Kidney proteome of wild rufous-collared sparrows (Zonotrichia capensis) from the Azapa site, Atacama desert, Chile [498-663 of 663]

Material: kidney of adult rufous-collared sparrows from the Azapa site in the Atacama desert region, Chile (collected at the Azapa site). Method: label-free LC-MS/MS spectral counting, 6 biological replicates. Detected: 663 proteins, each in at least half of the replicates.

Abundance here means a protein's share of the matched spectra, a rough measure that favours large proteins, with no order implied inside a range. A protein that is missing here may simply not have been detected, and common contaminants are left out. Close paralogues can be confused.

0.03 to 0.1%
XP_005479322.1 (transthyretin-like); XP_005482162.1; XP_005482828.1 (wee1-like protein kinase 2 isoform X1); XP_005483133.1 (3-hydroxyanthranilate 3,4-dioxygenase); XP_005483227.1 (legumain); XP_005483857.1 (kynurenine/alpha-aminoadipate aminotransferase, mitochondrial); XP_005485452.1 (thioredoxin reductase 3); XP_005485752.1; XP_005486492.2 (60S ribosomal protein L31); XP_005486944.1 (myosin light chain 1/3, skeletal muscle isoform isoform X1); XP_005487114.1 (laminin subunit gamma-1); XP_005487194.1 (T-complex protein 1 subunit theta); XP_005487861.1 (dnaJ homolog subfamily A member 4); XP_005488422.1 (mitochondrial carnitine/acylcarnitine carrier protein); XP_005490902.1; XP_005491284.1 (peptidyl-prolyl cis-trans isomerase FKBP1A); XP_005491661.1 (mitochondrial glutamate carrier 1); XP_005492516.1; XP_005493116.1 (cytochrome b-c1 complex subunit 8); XP_005493635.1 (syntaxin-7); XP_005494245.1 (eukaryotic translation initiation factor 4H isoform X1); XP_005494409.1; XP_005496749.1 (T-complex protein 1 subunit zeta); XP_014122716.1 (translationally-controlled tumor protein).
XP_014125873.1 (stomatin-like protein 2, mitochondrial); XP_014126048.1 (serine/arginine-rich splicing factor 1); XP_014128446.1 (acyl-CoA dehydrogenase family member 9, mitochondrial-like); XP_014128977.1 (proline synthase co-transcribed bacterial homolog protein); XP_014129956.1 (NADH dehydrogenase [ubiquinone] iron-sulfur protein 7, mitochondrial).

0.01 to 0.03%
XP_005479995.1 (enhancer of rudimentary homolog); XP_005480159.1 (26S protease regulatory subunit 6A); XP_005480513.1 (sorcin); XP_005480681.1 (cysteine and glycine-rich protein 2 isoform X2); XP_005480733.1 (decorin); XP_005480756.1; XP_005480900.1 (anterior gradient protein 2 homolog); XP_005481173.1 (glutathione S-transferase omega-1); XP_005481197.1 (LOW QUALITY PROTEIN: alpha-centractin); XP_005481490.1 (annexin A7); XP_005481522.1; XP_005481850.1 (probable 2-ketogluconate reductase).
XP_005481857.1; XP_005482207.1 (dnaJ homolog subfamily B member 4); XP_005482593.1 (lambda-crystallin homolog); XP_005482602.1 (radixin isoform X1); XP_005482717.1 (aldose reductase-like isoform X2); XP_005482822.1 (myotrophin); XP_005482965.1 (interferon alpha-inducible protein 27-like protein 2B); XP_005483305.1; XP_005483400.1; XP_005483534.2 (ATP-dependent Clp protease ATP-binding subunit clpX-like, mitochondrial); XP_005483740.1; XP_005483773.1 (clathrin interactor 1).
XP_005484545.1 (high mobility group protein B3); XP_005484598.1 (mitochondrial import inner membrane translocase subunit Tim8 A); XP_005484672.1 (PDZ and LIM domain protein 5 isoform X2); XP_005484885.1 (eukaryotic initiation factor 4A-II); XP_005484887.2 (kininogen-1); XP_005485404.1 (heterogeneous nuclear ribonucleoprotein D-like); XP_005485472.1 (ras-related protein Rab-7a); XP_005486063.1 (glutathione S-transferase 3); XP_005486282.1 (histidine triad nucleotide-binding protein 1); XP_005486290.1; XP_005486670.1 (40S ribosomal protein S13); XP_005486728.1 (myosin regulatory light chain 2, smooth muscle minor isoform-like).
XP_005487266.1 (14-3-3 protein theta); XP_005487268.1 (isoamyl acetate-hydrolyzing esterase 1 homolog); XP_005488231.1 (plastin-3 isoform X1); XP_005488482.1; XP_005488513.1 (kinesin light chain 4 isoform X1); XP_005488616.1; XP_005488822.1 (tropomyosin beta chain isoform X3); XP_005489112.1 (tubulin beta-1 chain); XP_005489125.2 (proteasome subunit alpha type-7); XP_005489449.1 (actin-related protein 2 isoform X1); XP_005489692.1 (guanine deaminase); XP_005489950.1 (nuclear transport factor 2).
XP_005490359.2 (40S ribosomal protein S17); XP_005490454.1 (60S ribosomal protein L24); XP_005491138.1 (NADH-cytochrome b5 reductase 2); XP_005491480.1 (serine/threonine-protein kinase OSR1); XP_005491578.2 (actin-related protein 2/3 complex subunit 3); XP_005491729.1; XP_005492169.1 (heat shock protein 75 kDa, mitochondrial); XP_005492378.1 (protein lin-7 homolog C); XP_005492421.2 (heterogeneous nuclear ribonucleoprotein R); XP_005492510.1 (ladinin-1); XP_005492821.2 (glutaminase kidney isoform, mitochondrial); XP_005492907.2 (60S ribosomal protein L10a).
XP_005493516.1 (60S acidic ribosomal protein P0); XP_005493691.1 (adapter molecule crk isoform X1); XP_005493976.1 (nuclease-sensitive element-binding protein 1 isoform X1); XP_005494227.1; XP_005494423.1 (ras-related protein Rab-5C); XP_005494430.1 (ATP-citrate synthase isoform X2); XP_005494782.2 (hydroxymethylglutaryl-CoA lyase, mitochondrial); XP_005494854.1 (NAD-dependent protein deacetylase sirtuin-3, mitochondrial isoform X1); XP_005495035.1 (epidermal differentiation-specific protein-like); XP_005495084.1; XP_005495118.1; XP_005495635.1 (peptidyl-prolyl cis-trans isomerase FKBP3).
XP_005495649.1 (NADPH:adrenodoxin oxidoreductase, mitochondrial); XP_005495669.2 (small ubiquitin-related modifier 2); XP_005495811.1 (polypyrimidine tract-binding protein 1 isoform X1); XP_005495958.1; XP_005496088.1 (collagen alpha-2(VI) chain isoform X1); XP_005496308.1; XP_005496491.1 (26S protease regulatory subunit 8); XP_005497166.1 (acyl-CoA synthetase family member 3, mitochondrial); XP_005497335.2 (40S ribosomal protein S11); XP_005497449.1 (aminopeptidase N); XP_005497469.1; XP_005497742.2 (small nuclear ribonucleoprotein Sm D2).
XP_005497859.1 (40S ribosomal protein S27, partial); XP_014119317.1 (vitamin D3 hydroxylase-associated protein-like); XP_014119816.1 (leucine-rich PPR motif-containing protein, mitochondrial); XP_014119906.1 (lysophospholipase-like protein 1); XP_014120012.1 (chromogranin-A); XP_014120319.1 (sorbin and SH3 domain-containing protein 2 isoform X1); XP_014121074.1 (cytosol aminopeptidase); XP_014121161.1 (aspartyl aminopeptidase, partial); XP_014121217.1 (peroxisomal trans-2-enoyl-CoA reductase); XP_014121220.1; XP_014122388.1 (T-complex protein 1 subunit delta); XP_014122461.1 (bifunctional purine biosynthesis protein PURH).
XP_014123021.1 (laminin subunit alpha-2 isoform X1); XP_014123183.1 (collagen alpha-1(IV) chain); XP_014123872.1 (tricarboxylate transport protein, mitochondrial); XP_014123968.1 (EH domain-containing protein 4); XP_014125503.1 (NSFL1 cofactor p47); XP_014125643.1 (glycine--tRNA ligase); XP_014125656.1 (collagen alpha-2(I) chain isoform X1); XP_014125966.1 (delta-aminolevulinic acid dehydratase); XP_014126504.1 (isobutyryl-CoA dehydrogenase, mitochondrial); XP_014127235.1 (60S ribosomal protein L23a); XP_014127309.1 (proline dehydrogenase 1, mitochondrial-like); XP_014127595.1 (protein 4.1 isoform X12).
XP_014127724.1 (bifunctional coenzyme A synthase, partial); XP_014128176.1 (T-complex protein 1 subunit beta); XP_014128343.1; XP_014128398.1 (lamin); XP_014128899.1 (poly(rC)-binding protein 3 isoform X1); XP_014129046.1 (cytochrome b-c1 complex subunit 10); XP_014129170.1 (26S protease regulatory subunit 10B); XP_014129321.1 (drebrin-like protein, partial); XP_014129418.1; XP_014129558.1 (complement C3); XP_014130097.1 (cysteine sulfinic acid decarboxylase-like); XP_014130378.1 (heterogeneous nuclear ribonucleoprotein C-like, partial).
XP_014130418.1 (basement membrane-specific heparan sulfate proteoglycan core protein, partial); XP_014130712.1 (prostaglandin E synthase 3).

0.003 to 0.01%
XP_005481167.1; XP_005486763.1 (gamma-soluble NSF attachment protein); XP_005486910.1 (acylphosphatase-2, partial); XP_005487186.1 (mitochondrial import receptor subunit TOM70); XP_005492488.1 (serine--tRNA ligase, cytoplasmic); XP_005495949.1 (APOBEC1 complementation factor); XP_014123908.1 (ATP-dependent RNA helicase DDX3X); XP_014123936.1 (60S ribosomal protein L8); XP_014127179.1 (cysteine-rich protein 2); XP_014127525.1 (galactokinase); XP_014127640.1 (lamin-B2); XP_014128865.1 (adenosylhomocysteinase 2).
XP_014129263.1 (alpha-2-macroglobulin-like); XP_014131227.1 (peptidyl-prolyl cis-trans isomerase F, mitochondrial); XP_014131404.1 (laminin subunit beta-1).